Title: Felis catus DNAJA3 (DnaJ heat shock protein family (Hsp40) member A3)

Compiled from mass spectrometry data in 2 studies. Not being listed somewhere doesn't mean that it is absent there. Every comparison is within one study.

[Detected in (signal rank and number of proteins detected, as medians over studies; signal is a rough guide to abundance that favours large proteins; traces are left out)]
- oocytes	rank 330 of 3200 (1 study)
- renal cortex	rank 720 of 2600 (1 study)
- renal medulla	rank 1200 of 2400 (1 study)